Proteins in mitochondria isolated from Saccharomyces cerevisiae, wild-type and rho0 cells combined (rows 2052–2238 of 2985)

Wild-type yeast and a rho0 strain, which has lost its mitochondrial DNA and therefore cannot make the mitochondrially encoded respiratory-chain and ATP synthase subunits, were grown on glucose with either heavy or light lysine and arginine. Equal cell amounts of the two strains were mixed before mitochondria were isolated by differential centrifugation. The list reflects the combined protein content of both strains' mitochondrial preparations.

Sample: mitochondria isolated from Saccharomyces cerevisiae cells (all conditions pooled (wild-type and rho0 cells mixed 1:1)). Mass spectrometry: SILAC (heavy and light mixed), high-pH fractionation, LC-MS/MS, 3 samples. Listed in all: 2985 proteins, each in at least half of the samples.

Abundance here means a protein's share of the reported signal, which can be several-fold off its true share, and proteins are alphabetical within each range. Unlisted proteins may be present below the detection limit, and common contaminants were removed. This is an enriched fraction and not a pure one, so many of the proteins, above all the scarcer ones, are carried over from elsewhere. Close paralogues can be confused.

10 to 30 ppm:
Gene name	Protein	Annotated in
ADA2	SAGA complex subunit ADA2	nucleus
ADE13	Adenylosuccinate lyase	
ADE6	Phosphoribosylformylglycinamidine synthase	cytoplasm
AEP1	ATPase expression protein 1, mitochondrial	mitochondrion
AGC1	Mitochondrial aspartate-glutamate transporter AGC1	mitochondrion
AIM23	Altered inheritance of mitochondria protein 23, mitochondrial	mitochondrion
AIR1	Protein AIR1	cytoplasm and nucleus
AKL1	Serine/threonine-protein kinase AKL1	
APD1	Actin patches distal protein 1	cytoplasm and nucleus
APL5	AP-3 complex subunit delta	Golgi and cytoplasmic vesicle
APM4	AP-2 complex subunit mu	membrane and clathrin-coated pit
APN1	Apurinic-apyrimidinic endonuclease 1	nucleus
ARG8	Acetylornithine aminotransferase, mitochondrial	mitochondrion
ARP5	Actin-related protein 5	nucleus
AXL1	Putative protease AXL1	bud neck
BIM1	Protein BIM1	cytoplasm and cytoskeleton
BNI1	Protein BNI1	cell membrane and cell projection
BRF1	Transcription factor IIIB 70 kDa subunit	nucleus
BUD6	Bud site selection protein 6	
BUD9	Bud site selection protein 9	cell membrane and bud neck
BUR2	Protein BUR2	nucleus
BUR6	Negative cofactor 2 complex subunit alpha	nucleus
CAF20	Cap-associated protein CAF20	cytoplasm
CAR1	Arginase	
CBF2	Centromere DNA-binding protein complex CBF3 subunit A	nucleus and chromosome
CCS1	Superoxide dismutase 1 copper chaperone	cytoplasm and mitochondrion
COG1	Conserved oligomeric Golgi complex subunit 1	Golgi
COG6	Conserved oligomeric Golgi complex subunit 6	Golgi
COX7	Cytochrome c oxidase subunit 7, mitochondrial	mitochondrion
CPD1	2',3'-cyclic-nucleotide 3'-phosphodiesterase	Golgi
CPR4	Peptidyl-prolyl cis-trans isomerase CPR4	membrane
CRM2	Homeostatic regulator of DAG	vacuole and mitochondrion
CSC1	Calcium permeable stress-gated cation channel 1	membrane
CSM1	Monopolin complex subunit CSM1	nucleus and nucleolus
CSN12	Cop9 signalosome complex subunit 12	cytoplasm and nucleus
CUB1	Cu(2+) suppressing and bleomycin sensitive protein 1	cytoplasm and nucleus
DAM1	DASH complex subunit DAM1	nucleus and cytoplasm
DDR48	Stress protein DDR48	
DGA1	Diacylglycerol O-acyltransferase 1	lipid droplet and endoplasmic reticulum
DIP5	Dicarboxylic amino acid permease	membrane
DOM34	Protein DOM34	cytoplasm
DOT5	Peroxiredoxin DOT5	nucleus and chromosome
DOT6	Transcriptional regulatory protein DOT6	nucleus
DSK2	Ubiquitin domain-containing protein DSK2	nucleus
DSS1	Exoribonuclease II, mitochondrial	mitochondrion
ECM32	Putative ATP-dependent RNA helicase ECM32	cytoplasm
EMI2	Putative glucokinase-2	cytoplasm
ENT4	Epsin-4	
ESBP6	Uncharacterized transporter ESBP6	endoplasmic reticulum
FAA3	Long-chain-fatty-acid--CoA ligase 3	cell membrane
FES1	Hsp70 nucleotide exchange factor FES1	cytoplasm
FKH1	Fork head protein homolog 1	nucleus and cytoplasm
FUN30	ATP-dependent helicase FUN30	nucleus and chromosome
FUS3	Mitogen-activated protein kinase FUS3	nucleus and cytoplasm
GAS5	1,3-beta-glucanosyltransferase GAS5	secreted and cell wall
GEF1	Anion/proton exchange transporter GEF1	Golgi and endosome membrane
GEP4	Phosphatidylglycerophosphatase GEP4, mitochondrial	mitochondrion
GIP4	GLC7-interacting protein 4	cytoplasm
GLE1	mRNA export factor GLE1	nucleus and nuclear pore complex
GPB1	Guanine nucleotide-binding protein subunit beta 1	cytoplasm
GTS1	Protein GTS1	nucleus
GYP8	GTPase-activating protein GYP8	
HBS1	Elongation factor 1 alpha-like protein	cytoplasm
HCR1	Eukaryotic translation initiation factor 3 subunit J	cytoplasm
HFA1	Acetyl-CoA carboxylase, mitochondrial	mitochondrion
HMF1	Protein HMF1	cytoplasm and nucleus
HPA3	D-amino-acid N-acetyltransferase HPA3	cytoplasm and nucleus
HRB1	Serine/arginine (SR)-type shuttling mRNA binding protein HRB1	cytoplasm and nucleus
HRD3	ERAD-associated E3 ubiquitin-protein ligase component HRD3	endoplasmic reticulum
ICE2	Protein ICE2	endoplasmic reticulum
IES4	Ino eighty subunit 4	nucleus
ILM1	Protein ILM1	endoplasmic reticulum
IMO32	Probable alcohol acetyltransferase	mitochondrion
IOC2	ISWI one complex protein 2	nucleus
IRA1	Inhibitory regulator protein IRA1	cytoplasm
IST1	Vacuolar protein sorting-associated protein IST1	cytoplasm and endosome
KSH1	Protein Kish	endoplasmic reticulum and Golgi
LAS17	Proline-rich protein LAS17	
LDH1	Lipid droplet hydrolase 1	lipid droplet
LHP1	La protein homolog	nucleus
LTV1	Protein LTV1	nucleus and cytoplasm
LYS20/LYS21	Homocitrate synthase, cytosolic isozyme	cytoplasm
MCD1	Sister chromatid cohesion protein 1	nucleus and chromosome
MCT1	Malonyl CoA-acyl carrier protein transacylase, mitochondrial	mitochondrion
MET4	Transcriptional activator of sulfur metabolism MET4	nucleus
MGL2	Monoacylglycerol lipase	
MID2/MTL1	Cell wall integrity sensor MID2	cell membrane
MOB2	CBK1 kinase activator protein MOB2	nucleus and cytoplasm
MRPL44	Large ribosomal subunit protein mL53	mitochondrion
MSC2	Probable zinc transporter MSC2	endoplasmic reticulum and nucleus
MSO1	Protein MSO1	
MST28/MST27	Multicopy suppressor of SEC21 protein 28	endoplasmic reticulum and Golgi
MTM1	Mitochondrial carrier protein MTM1	mitochondrion
MVD1	Diphosphomevalonate decarboxylase	
MVP1	Sorting nexin MVP1	cytoplasm and endosome membrane
NAS6	Probable 26S proteasome regulatory subunit p28	
NPL4	Nuclear protein localization protein 4	cytoplasm and perinuclear region
NPP1	Ectonucleotide pyrophosphatase/phosphodiesterase 1	membrane
NUP42	Nucleoporin NUP42	nucleus and nuclear pore complex
ORC1	Origin recognition complex subunit 1	nucleus
PCP1	Rhomboid protein 1, mitochondrial	mitochondrion
PCT1	Choline-phosphate cytidylyltransferase	membrane
PEX6	Peroxisomal ATPase PEX6	cytoplasm and cytosol
PHO87	Inorganic phosphate transporter PHO87	membrane
PRI1	DNA primase small subunit	
PRM8/PRM9	Pheromone-regulated membrane protein 8	membrane and endoplasmic reticulum
PRO2	Gamma-glutamyl phosphate reductase	
PTK2	Serine/threonine-protein kinase PTK2/STK2	nucleus and cytoplasm
PUF4	Pumilio homology domain family member 4	
RAD3	General transcription and DNA repair factor IIH helicase subunit XPD/RAD3	nucleus
RAD50	DNA repair protein RAD50	nucleus and chromosome
RCK2	Serine/threonine-protein kinase RCK2	cytoplasm
RFA3	Replication factor A protein 3	nucleus
RIC1	Guanine nucleotide exchange factor subunit RIC1	Golgi
RIX7	Ribosome biogenesis ATPase RIX7	nucleus and nucleolus
RLF2	Chromatin assembly factor 1 subunit A	nucleus
RMD1	Sporulation protein RMD1	cytoplasm
RMT2	Protein arginine N-methyltransferase 2	cytoplasm and nucleus
RNA15	mRNA 3'-end-processing protein RNA15	nucleus
RPA14	DNA-directed RNA polymerase I subunit RPA14	nucleus and nucleolus
RPB4	DNA-directed RNA polymerase II subunit RPB4	nucleus and cytoplasm
RPC53	DNA-directed RNA polymerase III subunit RPC4	nucleus
RPT4	26S proteasome subunit RPT4	
RQC2	Ribosome quality control complex subunit 2	cytoplasm
RRN9	RNA polymerase I-specific transcription initiation factor RRN9	nucleus and nucleolus
RRP46	Exosome complex component RRP46	cytoplasm and nucleus
RRT14	Regulator of rDNA transcription protein 14	nucleus and nucleolus
RTF1	RNA polymerase-associated protein RTF1	nucleus and nucleoplasm
RTG2	Retrograde regulation protein 2	
RXT2	Transcriptional regulatory protein RXT2	nucleus
SAC7	GTPase-activating protein SAC7	cytoplasm and cytoskeleton
SAL1	Truncated non-functional calcium-binding mitochondrial carrier SAL1-1	mitochondrion
SEC7	ADP-ribosylation factor guanine nucleotide-exchange factor SEC7	cytoplasm and Golgi
SEN15	tRNA-splicing endonuclease subunit SEN15	nucleus and endomembrane system
SGV1	Serine/threonine-protein kinase BUR1	nucleus
SIM1	Probable secreted beta-glucosidase SIM1	secreted and cell wall
SIN4	Mediator of RNA polymerase II transcription subunit 16	nucleus
SIS2	Phosphopantothenoylcysteine decarboxylase subunit SIS2	nucleus and cytoplasm
SIT4	Serine/threonine-protein phosphatase PP1-1	cytoplasm
SKG3	Protein SKG3	cytoplasm and bud neck
SKN7	Transcription factor SKN7	nucleus
SKT5	Chitin synthase regulator SKT5	cell membrane
SLF1	Protein SLF1	
SMC4	Structural maintenance of chromosomes protein 4	nucleus and cytoplasm
SMC5	Structural maintenance of chromosomes protein 5	nucleus and chromosome
SPC25	Kinetochore protein SPC25	nucleus and chromosome
SPC72	Gamma tubulin complex adapter SPC72	cytoplasm and cytoskeleton
SPT20	SAGA complex subunit SPT20	nucleus
SSF1	Ribosome biogenesis protein SSF1	nucleus and nucleolus
SST2	Protein SST2	
SUB1	RNA polymerase II transcriptional coactivator SUB1	nucleus
SUV3	ATP-dependent RNA helicase SUV3, mitochondrial	mitochondrion
SWC4	SWR1-complex protein 4	nucleus
SWI1	SWI/SNF chromatin-remodeling complex subunit SWI1	nucleus
SYG1	Protein SYG1	cell membrane
TAO3	Cell morphogenesis protein PAG1	
TCO89	Target of rapamycin complex 1 subunit TCO89	cell membrane and vacuole
TGL1	Sterol esterase TGL1	lipid droplet and membrane
TLG2	t-SNARE affecting a late Golgi compartment protein 2	Golgi and endosome membrane
TPC1	Mitochondrial thiamine pyrophosphate carrier 1	mitochondrion
TPM1	Tropomyosin-1	cytoplasm and cytoskeleton
TRP2	Anthranilate synthase component 1	
TRR1	Thioredoxin reductase 1	cytoplasm and mitochondrion
UBC4/UBC5	Ubiquitin-conjugating enzyme E2 4	
UFD4	Ubiquitin fusion degradation protein 4	
UTR1	NAD(+) kinase	
VAM7	Vacuolar morphogenesis protein 7	vacuole
VMA8	V-type proton ATPase subunit D	vacuole
VPS45	Vacuolar protein sorting-associated protein 45	cytoplasm and vacuole
VPS5	Vacuolar protein sorting-associated protein 5	cytoplasm and Golgi
VPS53	Vacuolar protein sorting-associated protein 53	Golgi and endosome membrane
YAH1	Adrenodoxin homolog, mitochondrial	mitochondrion
YBR220C	Uncharacterized membrane protein YBR220C	membrane
YCR087C-A	UPF0743 protein YCR087C-A	nucleus and nucleolus
YDR262W	FAS1 domain-containing protein YDR262W	vacuole
YEA6	Mitochondrial nicotinamide adenine dinucleotide transporter 2	mitochondrion
YER156C	MYG1 protein YER156C	
YGR237C	Uncharacterized protein YGR237C	
YKE2	Prefoldin subunit 6	nucleus
YLL032C	KH domain-containing protein YLL032C	cytoplasm
YML020W	Uncharacterized protein YML020W	
YNL050C	Uncharacterized protein YNL050C	
YPK2	Serine/threonine-protein kinase YPK2/YKR2	cytoplasm
YPL109C	ABC1 family protein YPL109C, mitochondrial	mitochondrion
YPL247C	WD repeat-containing protein YPL247C	cytoplasm and nucleus
YPR147C	Lipid droplet-associated triacylglycerol lipase	lipid droplet and membrane
YPS1	Aspartic proteinase 3	cell membrane